== At1g21440, At1g21440 in Arabidopsis thaliana ==

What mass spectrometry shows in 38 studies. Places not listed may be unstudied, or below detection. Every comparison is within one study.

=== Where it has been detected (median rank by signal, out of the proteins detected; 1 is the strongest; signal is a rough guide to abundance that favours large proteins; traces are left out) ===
root | #840 of 6600 (3 studies, 740 to 2600)
seed | #1100 of 7800 (1 study)
dry seed | #730 of 2800 (1 study)
leaf | #880 of 2600 (12 studies, middle half 780 to 1100)
leaf epidermis (Arabidopsis thaliana with Fusarium graminearum) | #1100 of 3600 (1 study)
leaf epidermis | #1200 of 3700 (1 study)
shoot | #1200 of 3700 (3 studies, 800 to 1500)
seedling | #1500 of 4300 (13 studies, middle half 1100 to 1700)
whole plant | #1600 of 4600 (5 studies, 600 to 1700)
rosette | #1500 of 2500 (1 study)

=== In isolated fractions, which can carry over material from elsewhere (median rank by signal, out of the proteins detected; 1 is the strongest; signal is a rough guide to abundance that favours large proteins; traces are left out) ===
seed, polysomes | #1000 of 5300 (1 study)
seed, monosomes | #1600 of 6300 (1 study)

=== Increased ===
roots of 14-day-old Arabidopsis thaliana seedlings grown on MS Gelzan plates | proUBQ10::sfGFP-MfnG (OMY-producing) vs wild type | 1.9× (n=3)
seeds of Arabidopsis thaliana accession Cvi-0 vs seeds of Arabidopsis thaliana accession Col-0 | Cvi-0 vs Col-0, imbibed seeds, monosomal fraction | 3.4× (n=3)
seeds of Arabidopsis thaliana accession Cvi-0 vs seeds of Arabidopsis thaliana accession Col-0 | Cvi-0 vs Col-0, imbibed seeds, polysomal fraction | 3.1× (n=3)
whole seedlings of Arabidopsis thaliana Col-0 grown 3 days in the dark | 72 h white light vs 0 h (etiolated) | 1.6× (n=3)
whole seedlings of Arabidopsis thaliana Col-0 grown 3 days in the dark | 96 h white light vs 0 h (etiolated) | 1.9× (n=3)
Arabidopsis thaliana Col-0 plants | nitrogen starvation vs control with nitrogen | 2.3× (n=4)
Arabidopsis thaliana plants | nitrogen starvation vs control with nitrogen, in atg5 knockout | 2× (n=4)
Arabidopsis thaliana plants | nitrogen starvation vs control with nitrogen, in atg7 knockout | 1.8× (n=4)
Arabidopsis thaliana plants | nitrogen starvation vs control with nitrogen, in atg8 nine-gene mutant | 1.7× (n=4)

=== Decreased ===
seeds of Arabidopsis thaliana accession Col-0 | imbibed (48 h) vs freshly harvested seeds, polysomal fraction | 4.6× (n=3)
seedlings of Arabidopsis thaliana Col-0 | gun1-101 clpc1 double mutant (20 days) vs wild type (11 days) | 1.7× (n=3)
6-day-old Arabidopsis thaliana Col-0 seedlings | lincomycin vs untreated, in Col-0 | 2.4× (n=3)